**XP_005663224.1, NADH dehydrogenase, Sus scrofa**

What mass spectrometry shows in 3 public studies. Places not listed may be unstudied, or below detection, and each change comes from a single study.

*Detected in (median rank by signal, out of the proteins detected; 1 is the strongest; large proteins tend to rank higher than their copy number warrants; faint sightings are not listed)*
heart	no. 230 of 1300 (2 studies, 190 to 260)
skeletal muscle (thigh)	no. 370 of 1700 (1 study)
skeletal muscle (upper arm)	no. 380 of 1600 (1 study)
skeletal muscle	no. 640 of 1800 (2 studies, 370 to 910)
biceps femoris muscle	no. 490 of 910 (1 study)
triceps brachii muscle	no. 580 of 950 (1 study)
muscle satellite cells	no. 1400 of 2700 (1 study)

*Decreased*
DMD exon 52 deletion vs wild type, younger than 1 week — skeletal muscle of domestic pigs — 1.9x (n=4)